## Drosophila melanogaster Splicing factor 3B subunit 5 (Sf3b5) [Q9VHI4]

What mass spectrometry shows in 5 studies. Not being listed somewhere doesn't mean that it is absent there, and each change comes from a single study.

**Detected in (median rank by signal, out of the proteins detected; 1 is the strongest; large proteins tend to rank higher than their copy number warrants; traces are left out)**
  head [rank 3000 of 5300 (1 study)]

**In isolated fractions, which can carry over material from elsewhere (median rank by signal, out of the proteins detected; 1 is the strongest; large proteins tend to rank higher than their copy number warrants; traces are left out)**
  embryo, nucleus [rank 1000 of 3600 (1 study)]

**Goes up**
  fat body of third instar Drosophila melanogaster larvae | POLγ exonuclease-deficient mtDNA mutator vs tamas wild-type control | 3.8x (n=4)
  Drosophila S2R+ cells | Fl(2)d knockdown vs lacZ control knockdown | 2x (n=4)

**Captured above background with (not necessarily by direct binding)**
  anti-GFP pull-downs from 0-2 hour old Drosophila melanogaster embryos | GFP-Muskelin pull-down vs non-transgenic control pull-down | quantified only in GFP-Muskelin (n=2)